**Phf2 (Lysine-specific demethylase PHF2), Mus musculus**

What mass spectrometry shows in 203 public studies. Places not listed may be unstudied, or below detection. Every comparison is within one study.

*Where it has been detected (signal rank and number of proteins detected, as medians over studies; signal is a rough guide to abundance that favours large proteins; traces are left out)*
cortical GFP-negative cells  rank 220 of 3200 (1 study)
embryo head  rank 620 of 7400 (1 study)
intestinal crypts  rank 480 of 4100 (1 study)
naive CD4+ T cells  rank 930 of 4500 (1 study)
spleen B cells  rank 1400 of 5900 (2 studies, 1300 to 1500)
thymus  rank 1700 of 7900 (2 studies, 1500 to 2000)
inhibitory forebrain neurons  rank 1300 of 3800 (1 study)
bone marrow pro/pre-B cells  rank 1400 of 4200 (1 study)
pluripotent stem cells  rank 1800 of 7000 (1 study)
lymph node T cells  rank 1800 of 7000 (1 study)
Th17 cells  rank 1700 of 6000 (1 study)
forebrain excitatory neurons  rank 1500 of 4700 (1 study)
glomerular endothelial cells  rank 1500 of 4000 (1 study)
kidney glomerulus  rank 2300 of 8800 (1 study)
NIH-3T3 cells  rank 2000 of 6200 (2 studies, 1900 to 2000)
mesangial cells  rank 1500 of 3500 (1 study)
activated CD4+ T cells  rank 1700 of 4600 (2 studies)
glomeruli  rank 2600 of 9700 (1 study)
induced regulatory T cells  rank 1600 of 3800 (1 study)
B cells  rank 2100 of 6000 (3 studies, 2000 to 2200)
T cells  rank 2100 of 6100 (3 studies, 840 to 2700)
spinal cord stem cell cultures  rank 2000 of 4900 (1 study)
neural retina  rank 2300 of 6200 (2 studies, 1900 to 2600)
blood myeloid cells  rank 2300 of 6000 (1 study)
pre-B cells  rank 1600 of 3100 (1 study)
nucleus pulposus  rank 1900 of 4300 (1 study)
round spermatids  rank 2500 of 7000 (1 study)
liver endothelial cells  rank 1900 of 4100 (1 study)
cardiac outflow tract  rank 2300 of 6200 (1 study)
NSC-34 cells  rank 2400 of 6300 (1 study)
activated B cells  rank 2700 of 7800 (2 studies, 2600 to 2800)
marginal zone B cells  rank 2200 of 4900 (1 study)
anterior presomitic mesoderm  rank 2700 of 7500 (1 study)
splenic marginal zone B cells  rank 2200 of 4900 (1 study)
neural stem cells  rank 2500 of 6500 (2 studies, 2100 to 2900)
muscle stem cells  rank 2400 of 5900 (2 studies, 1700 to 3200)
CD4+ T cells  rank 2700 of 7200 (4 studies, 1800 to 4200)
heart left ventricle  rank 2300 of 5100 (1 study)
somites  rank 2800 of 7500 (1 study)
thoracic aorta  rank 2900 of 7900 (1 study)
naive CD8+ T cells  rank 2300 of 4700 (2 studies, 1900 to 2600)
retina  rank 2300 of 4800 (7 studies, 940 to 4100)
cortical astrocytes  rank 2700 of 6500 (1 study)
Th2 cells  rank 2800 of 7200 (2 studies, 2000 to 3700)
cortical neurons (Mus musculus with West Nile virus)  rank 2300 of 4800 (1 study)
forebrain  rank 3000 of 7600 (1 study)
MH22a cells  rank 2700 of 6300 (1 study)
mast cells  rank 2800 of 6600 (1 study)
posterior presomitic mesoderm  rank 3000 of 7400 (1 study)
embryonic cerebral cortex  rank 2800 of 6200 (2 studies, 2200 to 3300)
hepatoma cells  rank 3300 of 8600 (1 study)
brain endothelial cells  rank 2900 of 6400 (2 studies, 2700 to 3100)
bone marrow inflammatory monocytes  rank 3000 of 6700 (1 study)
blood progenitor cells  rank 3300 of 8300 (1 study)
spinal cord neural stem cells  rank 2700 of 5400 (1 study)
glomerulus  rank 2900 of 6300 (3 studies, 1800 to 3200)
CD8+ T cells  rank 3000 of 6700 (11 studies, middle half 2300 to 3700)
microglia  rank 2900 of 6300 (7 studies, 2100 to 6200)
B16-F10 cells  rank 3200 of 7400 (1 study)
neocortex  rank 2700 of 5100 (1 study)
lung tumor  rank 2700 of 5000 (2 studies, 1900 to 3500)
lung  rank 3300 of 7000 (9 studies, middle half 2900 to 3500)
striatum  rank 3800 of 8800 (1 study)
alveolar type 2 cells  rank 2500 of 3700 (1 study)
fibroblasts  rank 3600 of 7900 (1 study)
GT1-7 cells  rank 2700 of 4200 (1 study)
colon  rank 3700 of 8200 (4 studies, 3200 to 5400)
cortical cultures (Mus musculus with Human alphaherpesvirus 1)  rank 2600 of 4100 (1 study)
pancreatic epithelial cells  rank 3000 of 5400 (1 study)
C2C12 cells  rank 3500 of 7200 (1 study)
cytotoxic T cells  rank 3400 of 6800 (3 studies, 3000 to 3600)
natural killer cells  rank 2900 of 4600 (1 study)
spleen  rank 3800 of 8100 (7 studies, 1900 to 4300)
E0771 cells  rank 3300 of 6000 (1 study)
colon epithelium (Mus musculus with Citrobacter rodentium)  rank 3400 of 6300 (1 study)
brain  rank 3900 of 8300 (5 studies, 3500 to 5500)
kidney  rank 3800 of 8200 (3 studies, 3700 to 4700)
astrocytes  rank 3400 of 6200 (1 study)
cortical neurons  rank 3200 of 5500 (5 studies, 1700 to 3800)
preMegE bone marrow progenitors  rank 2800 of 4200 (1 study)
colon epithelial cells  rank 3700 of 7300 (2 studies, 3000 to 4500)
neuroblastoma tumor  rank 4000 of 8200 (2 studies, 3800 to 4200)
N9 microglia  rank 3500 of 6300 (1 study)
RAW264.7 cells  rank 3100 of 4900 (1 study)
bone marrow-derived macrophages  rank 4000 of 8000 (2 studies, 3700 to 4400)
peritoneal exudate cells  rank 3100 of 4700 (1 study)
heart  rank 3500 of 5900 (3 studies, 2500 to 4700)
aorta  rank 3200 of 4800 (1 study)
preCFU-E bone marrow progenitors  rank 3000 of 4400 (1 study)
podocytes  rank 3400 of 5500 (2 studies, 2000 to 4700)
testis  rank 3700 of 6600 (2 studies, 3600 to 3800)
femur  rank 3600 of 6200 (1 study)
spermatocytes  rank 3900 of 7000 (1 study)
peritoneal mast cells  rank 3200 of 4700 (1 study)
tenocytes  rank 3700 of 6200 (1 study)
ML-1 cells  rank 4000 of 7000 (1 study)
forearm bone  rank 3900 of 6400 (1 study)
MEF cells  rank 3500 of 5100 (1 study)
pelvis  rank 3800 of 6100 (1 study)
liver sinusoidal endothelial cells  rank 3900 of 6500 (1 study)
skeletal muscle  rank 4200 of 7500 (2 studies, 3900 to 4600)
spermatogonia  rank 4200 of 7300 (1 study)
cultured microglia  rank 4200 of 7000 (1 study)
preosteoclasts  rank 3700 of 5600 (1 study)
splenic red pulp macrophages  rank 4000 of 6400 (1 study)
pancreatic cancer cells  rank 4300 of 7100 (1 study)
spinal cord macrophages  rank 4600 of 8400 (1 study)
hippocampus  rank 4700 of 8400 (1 study)
cerebellum  rank 4200 of 6900 (3 studies, 3100 to 4500)
ovary  rank 4200 of 6900 (2 studies, 3300 to 5200)
AML cells  rank 3900 of 5600 (1 study)
embryonic fibroblasts  rank 4200 of 6500 (11 studies, middle half 3800 to 4500)
cerebral cortex  rank 4200 of 6300 (3 studies, 1300 to 5400)
IMG microglial cells  rank 4900 of 8300 (1 study)
sciatic nerve  rank 4600 of 7200 (2 studies, 4200 to 4900)
lung fibroblasts  rank 4600 of 7100 (1 study)
large intestine  rank 4700 of 7300 (1 study)
intestinal epithelial cells  rank 4700 of 7300 (1 study)
liver  rank 4700 of 7000 (7 studies, 1900 to 5600)
primary neurons  rank 5400 of 9200 (1 study)
Hepa 1-6 cells  rank 5300 of 7800 (1 study)
thalamus  rank 6100 of 8800 (1 study)

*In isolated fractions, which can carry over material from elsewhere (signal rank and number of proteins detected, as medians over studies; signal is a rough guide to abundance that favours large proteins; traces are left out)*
pluripotent stem cells, chromatin  rank 530 of 5600 (1 study)
forebrain excitatory neurons, nucleus  rank 420 of 2100 (1 study)
C2C12 cells, nucleus  rank 740 of 5800 (1 study)
pachytene/diplotene/diakinesis spermatocytes, chromatin  rank 500 of 2000 (1 study)
brain, pericentric heterochromatin  rank 600 of 2800 (1 study)
embryonic stem cells, chromatin  rank 1500 of 7900 (1 study)

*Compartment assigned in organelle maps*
nucleus, including nuclear pore complex  cortical neurons
nuclear pore complex/nuclear  primary neurons

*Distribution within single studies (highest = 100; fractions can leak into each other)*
glomerular endothelial cells 100, mesangial cells 94, podocytes 45
microglia 100, cultured microglia 14, BV-2 cells 3
fractions of neural stem cells: nucleus 100, whole 24, cytosol 13

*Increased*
CYLD-deficient vs wild-type, day 4 of reprogramming [mouse embryonic fibroblasts and early iPSC colonies during reprogramming with Yamanaka factors]: 1.6-fold (n=3)
72 h of epiblast-like cell induction vs untreated [mouse embryonic stem cells (E14TG2a) differentiated towards epiblast-like cells]: 1.9-fold (n=4)
early diplotene vs late pachytene spermatocytes [sorted male germ cells from mouse testis]: 1.7-fold (n=3)
4 weeks vs 1 week of age [spleen of C57BL/6J mice]: 1.5-fold (n=10)

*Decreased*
anti-CD40 + IL-4 (40 h) vs naive [B cells purified from lymph nodes of adult C57BL/6 mice]: 1.8-fold (n=3)
leukemia with heterozygous mutant IL7R vs control pro/pre-B cells [sorted CD45-intermediate B220-intermediate IgM-negative pro- and pre-B cell precursors from bone marrow of mice]: 2-fold (n=3)
leukemia with homozygous mutant IL7R vs control pro/pre-B cells [sorted CD45-intermediate B220-intermediate IgM-negative pro- and pre-B cell precursors from bone marrow of mice]: 2.1-fold (n=3)
4 weeks vs 1 week of age [brain of C57BL/6J mice]: 1.6-fold (n=9)
CD3/CD28 stimulation for 48 h vs not stimulated, Foxk1 knockout [CD8+ T cells from wild-type mice]: 2-fold (n=4)
day 3 vs day 0 of reprogramming, CYLD-deficient [mouse embryonic fibroblasts and early iPSC colonies during reprogramming with Yamanaka factors]: 1.7-fold (n=3)
LPS (24 h) vs untreated, in wild type cells [immortalized adult-derived mouse microglial (IMG) cells]: 1.6-fold (n=3)
4 weeks vs 1 week of age [kidney of C57BL/6J mice]: 1.6-fold (n=10)
IgE, IL-4 and IL-33 vs untreated [cultured primary mouse mast cells]: 1.7-fold (n=4)
round spermatids vs late diplotene spermatocytes [sorted male germ cells from mouse testis]: 2.4-fold (n=3)
imiquimod with vehicle gel vs vehicle gel only [back skin of adult mice]: 1.7-fold (n=6)
IL-1β and IL-23 (psoriatic) vs IL-7 alone (homeostatic) [in vitro-expanded IL-17-producing γδ T cells from mouse lymph nodes]: 1.6-fold (n=12)

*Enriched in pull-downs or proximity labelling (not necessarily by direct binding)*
HA-IKZF1 wild-type pull-down vs control cells pull-down [anti-HA pull-downs from mouse B3 pre-B cells]: 11-fold (n=3)
light irradiation (100 mA) vs no light [biotin-labeled proteins enriched from mouse cerebellum after in vivo photo-proximity labeling with GRID2 nanobody Nb381-DBF and labeling reagent 3 (Hyd-PEG4-dBt)]: 2.9-fold (n=2)
EdU pulse vs DMSO control, harvested immediately [streptavidin pull-downs of EdU-labelled DNA-bound proteins from murine polyomavirus-infected C57 mouse embryonic fibroblasts]: quantified only in Pulse EdU (n=5)
EdU pulse-chase (2 h) vs DMSO control with 2 h chase [streptavidin pull-downs of EdU-labelled DNA-bound proteins from murine polyomavirus-infected C57 mouse embryonic fibroblasts]: 4.7-fold (n=5)
POLE3-TurboID pull-down vs control [streptavidin pull-downs of biotinylated proteins from S-phase synchronized mouse NIH3T3 cells]: quantified only in POLE3 (n=2)

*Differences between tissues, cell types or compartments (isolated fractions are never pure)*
brain capillary fraction vs whole brain lysate [Mus musculus]: 1.8-fold higher (n=4)
GFP-positive interneurons vs GFP-negative cells, both from sham mice [Mus musculus]: 2.8-fold lower (n=6)
kidney vs liver, ZT4 [Mus musculus nuclear extract]: 1.9-fold lower (n=3)
pericentric heterochromatin vs whole nuclei, liver [Mus musculus liver]: 26-fold higher (n=3)
lung vs liver, ZT10 [Mus musculus nuclear extract]: 2.3-fold higher (n=3)
nucleus vs whole cell input [mouse neural stem cells]: 4.2-fold higher (n=4)
nucleus vs cytosol [mouse neural stem cells]: 7.5-fold higher (n=4)
pDC vs cDC1 [Mus musculus]: 3.7-fold higher (n=4)
pDC vs cDC2 [Mus musculus]: 1.6-fold higher (n=4)
podocytes vs endothelial cells [Mus musculus]: 2.2-fold lower (n=5)
outer nuclear layer vs photoreceptor segments, in control mice [Mus musculus]: 14-fold higher (n=6)

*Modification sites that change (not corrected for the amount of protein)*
S1057 phosphorylation (Q9WTU0): insulin stimulation vs no insulin, both untreated [3T3-L1 adipocytes differentiated in culture from fibroblasts]: 4.1-fold higher (n=4)
S1057 phosphorylation (Q9WTU0): insulin (100 nM, 10 min) vs no insulin, in MPQ-treated cells [mouse 3T3-L1 adipocytes differentiated in culture]: 6.3-fold higher (n=4)
S1057 phosphorylation (Q9WTU0): JAK2 V617F vs wild-type JAK2, both untreated [mouse Ba/F3 pro-B cells expressing JAK2]: quantified only in V617F untreated (n=4)
S1057 phosphorylation (Q9WTU0): EPO vs untreated, wild-type JAK2 [mouse Ba/F3 pro-B cells expressing JAK2]: quantified only in WT EPO (n=4)
S1057 phosphorylation (Q9WTU0): quizartinib (24 h) vs untreated [mouse Ba/F3 cells expressing FLT3-ITD with the insertion in the juxtamembrane domain]: 4.4-fold lower (n=4)
S1057 phosphorylation (Q9WTU0): 4OHT induction of cRAF-ErT2 (2 h) vs non-induced, both with DMSO [Erk1-knockout, Erk2-null mouse embryonic stem cells expressing analogue-sensitive Erk2 Q103A and inducible cRAF-ErT2]: 3.5-fold higher (n=3)
S1057 phosphorylation (Q9WTU0): 1-NM-PP1 vs DMSO pretreatment, both with 4OHT induction [Erk1-knockout, Erk2-null mouse embryonic stem cells expressing analogue-sensitive Erk2 Q103A and inducible cRAF-ErT2]: 2.4-fold lower (n=3)
S1057 phosphorylation (Q9WTU0): pilocarpine-induced status epilepticus vs mock treatment, both 4 h after, diazepam given to both [hippocampus of adult male C57BL/6N mice]: 1.7-fold higher (n=4)
S1060 phosphorylation (Q9WTU0): JAK2 V617F vs wild-type JAK2, both untreated [mouse Ba/F3 pro-B cells expressing JAK2]: 2.9-fold higher (n=4)
S1060 phosphorylation (Q9WTU0): EPO vs untreated, wild-type JAK2 [mouse Ba/F3 pro-B cells expressing JAK2]: 3.5-fold higher (n=4)
S1060 phosphorylation (Q9WTU0): pilocarpine-induced status epilepticus vs mock treatment, both 4 h after, diazepam given to both [hippocampus of adult male C57BL/6N mice]: 1.4-fold higher (n=4)
S459 phosphorylation (Q9WTU0): chronic insulin vs untreated, both insulin-stimulated [mouse 3T3-L1 adipocytes differentiated in culture]: 3.6-fold lower (n=4)
S474 phosphorylation (Q9WTU0): chronic insulin vs untreated, both insulin-stimulated [mouse 3T3-L1 adipocytes differentiated in culture]: 6.5-fold lower (n=4)
S474 phosphorylation (Q9WTU0): TNF vs untreated, both unstimulated [mouse 3T3-L1 adipocytes differentiated in culture]: 2.1-fold lower (n=4)
S474 phosphorylation (Q9WTU0): JAK2 V617F vs wild-type JAK2, both untreated [mouse Ba/F3 pro-B cells expressing JAK2]: 1.6-fold higher (n=4)
S474 and/or T479 phosphorylation (Q9WTU0): 450 mOsm/l medium vs 350 mOsm/l control, both at 37 °C [quiescent primary lung fibroblasts from mice, grown to confluence in culture]: 1.5-fold lower (n=2)
S622 phosphorylation (Q9WTU0): insulin (100 nM, 10 min) vs no insulin, in control cells [mouse 3T3-L1 adipocytes differentiated in culture]: 8.4-fold higher (n=6)
S622 phosphorylation (Q9WTU0): insulin (100 nM, 10 min) vs no insulin, in dexamethasone-treated cells [mouse 3T3-L1 adipocytes differentiated in culture]: 8.2-fold higher (n=4)
S622 phosphorylation (Q9WTU0): insulin (100 nM, 10 min) vs no insulin, in TNF-treated cells [mouse 3T3-L1 adipocytes differentiated in culture]: 5.1-fold higher (n=4)
S622 phosphorylation (Q9WTU0): insulin (100 nM, 10 min) vs no insulin, in MPQ-treated cells [mouse 3T3-L1 adipocytes differentiated in culture]: 9.6-fold higher (n=4); this study has 4 more such comparisons
S622 phosphorylation (Q9WTU0): pilocarpine-induced status epilepticus vs mock treatment, both 4 h after, diazepam given to both [hippocampus of adult male C57BL/6N mice]: 2-fold higher (n=4)
S622 phosphorylation (Q9WTU0): pilocarpine-induced status epilepticus vs mock treatment, both 24 h after, diazepam given to both [hippocampus of adult male C57BL/6N mice]: 1.5-fold higher (n=4)
S622 phosphorylation (Q9WTU0): 32 °C vs 37 °C, both in 350 mOsm/l medium [quiescent primary lung fibroblasts from mice, grown to confluence in culture]: 1.8-fold lower (n=2)
S650 phosphorylation (Q9WTU0): BCNU and auranofin (2 h) vs untreated, both stimulated with insulin [3T3-L1 adipocytes differentiated in culture from fibroblasts]: 1.6-fold higher (n=4)
S650 phosphorylation (Q9WTU0): insulin (100 nM, 10 min) vs no insulin, in control cells [mouse 3T3-L1 adipocytes differentiated in culture]: quantified only in control insulin (n=6)
S650 phosphorylation (Q9WTU0): insulin (100 nM, 10 min) vs no insulin, in MPQ-treated cells [mouse 3T3-L1 adipocytes differentiated in culture]: quantified only in MPQ insulin (n=4)
S650 phosphorylation (Q9WTU0): 450 mOsm/l medium vs 350 mOsm/l control, both at 37 °C [quiescent primary lung fibroblasts from mice, grown to confluence in culture]: 1.5-fold lower (n=2)
S650 phosphorylation (Q9WTU0): 32 °C vs 37 °C, both in 350 mOsm/l medium [quiescent primary lung fibroblasts from mice, grown to confluence in culture]: 1.7-fold lower (n=2)
S651 phosphorylation (Q9WTU0): insulin (100 nM, 10 min) vs no insulin, in control cells [mouse 3T3-L1 adipocytes differentiated in culture]: 2.2-fold higher (n=6)
S651 phosphorylation (Q9WTU0): insulin (100 nM, 10 min) vs no insulin, in dexamethasone-treated cells [mouse 3T3-L1 adipocytes differentiated in culture]: 2.8-fold higher (n=4)
S651 phosphorylation (Q9WTU0): chronic insulin vs untreated, both insulin-stimulated [mouse 3T3-L1 adipocytes differentiated in culture]: 3.7-fold lower (n=4)
S701 phosphorylation (Q9WTU0): insulin (100 nM, 10 min) vs no insulin, in control cells [mouse 3T3-L1 adipocytes differentiated in culture]: 1.9-fold higher (n=6)
S701 phosphorylation (Q9WTU0): insulin (100 nM, 10 min) vs no insulin, in dexamethasone-treated cells [mouse 3T3-L1 adipocytes differentiated in culture]: 2-fold higher (n=4)
S701 phosphorylation (Q9WTU0): chronic insulin vs untreated, both insulin-stimulated [mouse 3T3-L1 adipocytes differentiated in culture]: 15-fold lower (n=4)
S701 phosphorylation (Q9WTU0): HBSS starvation (1 h) vs fed DMEM, in ULK1-re-expressing cells [ULK1/ULK2 double knockout mouse embryonic fibroblasts]: 1.7-fold lower (n=5)
S848 phosphorylation (Q9WTU0): insulin stimulation vs no insulin, both untreated [3T3-L1 adipocytes differentiated in culture from fibroblasts]: 1.9-fold higher (n=4)
S848 phosphorylation (Q9WTU0): insulin (100 nM, 10 min) vs no insulin, in control cells [mouse 3T3-L1 adipocytes differentiated in culture]: 1.9-fold higher (n=6)
S848 phosphorylation (Q9WTU0): chronic insulin vs untreated, both insulin-stimulated [mouse 3T3-L1 adipocytes differentiated in culture]: 2-fold lower (n=4)
S848 phosphorylation (Q9WTU0): HBSS starvation (1 h) vs fed DMEM, in ULK1-re-expressing cells [ULK1/ULK2 double knockout mouse embryonic fibroblasts]: 1.6-fold lower (n=5)
S893 phosphorylation (Q9WTU0): insulin (100 nM, 10 min) vs no insulin, in control cells [mouse 3T3-L1 adipocytes differentiated in culture]: 3-fold higher (n=6)
S893 phosphorylation (Q9WTU0): insulin (100 nM, 10 min) vs no insulin, in dexamethasone-treated cells [mouse 3T3-L1 adipocytes differentiated in culture]: 2-fold higher (n=4)
S893 phosphorylation (Q9WTU0): chronic insulin vs untreated, both insulin-stimulated [mouse 3T3-L1 adipocytes differentiated in culture]: 1.9-fold lower (n=4)
S893 phosphorylation (Q9WTU0): JAK2 V617F vs wild-type JAK2, both untreated [mouse Ba/F3 pro-B cells expressing JAK2]: quantified only in V617F untreated (n=4)
S893 phosphorylation (Q9WTU0): 4OHT induction of cRAF-ErT2 (2 h) vs non-induced, both with DMSO [Erk1-knockout, Erk2-null mouse embryonic stem cells expressing analogue-sensitive Erk2 Q103A and inducible cRAF-ErT2]: 3.8-fold higher (n=3)
S893 phosphorylation (Q9WTU0): 1-NM-PP1 vs DMSO pretreatment, both with 4OHT induction [Erk1-knockout, Erk2-null mouse embryonic stem cells expressing analogue-sensitive Erk2 Q103A and inducible cRAF-ErT2]: 3.1-fold lower (n=3)
S893 phosphorylation (Q9WTU0): pilocarpine-induced status epilepticus vs mock treatment, both 4 h after, diazepam given to both [hippocampus of adult male C57BL/6N mice]: 2.1-fold higher (n=4)
S893 phosphorylation (Q9WTU0): pilocarpine-induced status epilepticus vs mock treatment, both 24 h after, diazepam given to both [hippocampus of adult male C57BL/6N mice]: 2-fold higher (n=4)
S899 phosphorylation (Q9WTU0): insulin stimulation vs no insulin, both untreated [3T3-L1 adipocytes differentiated in culture from fibroblasts]: 2.7-fold higher (n=4)
S899 phosphorylation (Q9WTU0): insulin (100 nM, 10 min) vs no insulin, in dexamethasone-treated cells [mouse 3T3-L1 adipocytes differentiated in culture]: 1.6-fold higher (n=4)
S899 phosphorylation (Q9WTU0): insulin (100 nM, 10 min) vs no insulin, in antimycin A-treated cells [mouse 3T3-L1 adipocytes differentiated in culture]: 1.7-fold higher (n=4)
S899 phosphorylation (Q9WTU0): chronic insulin vs untreated, both insulin-stimulated [mouse 3T3-L1 adipocytes differentiated in culture]: 2.1-fold lower (n=4)
S899 phosphorylation (Q9WTU0): quizartinib (24 h) vs untreated [mouse Ba/F3 cells expressing FLT3-ITD with the insertion in the tyrosine kinase domain]: 2.4-fold lower (n=4)
S899 phosphorylation (Q9WTU0): 4OHT induction of cRAF-ErT2 (2 h) vs non-induced, both with DMSO [Erk1-knockout, Erk2-null mouse embryonic stem cells expressing analogue-sensitive Erk2 Q103A and inducible cRAF-ErT2]: 5.8-fold higher (n=3)
S899 phosphorylation (Q9WTU0): 1-NM-PP1 vs DMSO pretreatment, both with 4OHT induction [Erk1-knockout, Erk2-null mouse embryonic stem cells expressing analogue-sensitive Erk2 Q103A and inducible cRAF-ErT2]: 3.8-fold lower (n=3)
S899 phosphorylation (Q9WTU0): pilocarpine-induced status epilepticus vs mock treatment, both 4 h after, diazepam given to both [hippocampus of adult male C57BL/6N mice]: 1.4-fold higher (n=4)
S899 phosphorylation (Q9WTU0): 32 °C vs 37 °C, both in 350 mOsm/l medium [quiescent primary lung fibroblasts from mice, grown to confluence in culture]: 2-fold lower (n=2)
S899 phosphorylation (Q9WTU0): day 3 vs day 1 after plating, Erk1 R84H [mouse NIH3T3 cell clones stably expressing human Erk1]: 1.9-fold lower (n=3)
T479 phosphorylation (Q9WTU0): TNF vs untreated, both unstimulated [mouse 3T3-L1 adipocytes differentiated in culture]: 5.7-fold lower (n=4)
T479 phosphorylation (Q9WTU0): JAK2 V617F vs wild-type JAK2, both untreated [mouse Ba/F3 pro-B cells expressing JAK2]: 1.7-fold higher (n=4)
T739 phosphorylation (Q9WTU0): TNF vs untreated, both insulin-stimulated [mouse 3T3-L1 adipocytes differentiated in culture]: 2.6-fold lower (n=4)
Y898 phosphorylation (Q9WTU0): insulin (100 nM, 10 min) vs no insulin, in control cells [mouse 3T3-L1 adipocytes differentiated in culture]: 3.1-fold higher (n=6)
Y898 phosphorylation (Q9WTU0): insulin (100 nM, 10 min) vs no insulin, in dexamethasone-treated cells [mouse 3T3-L1 adipocytes differentiated in culture]: 1.9-fold higher (n=4)
Y898 phosphorylation (Q9WTU0): chronic insulin vs untreated, both insulin-stimulated [mouse 3T3-L1 adipocytes differentiated in culture]: 2.2-fold lower (n=4)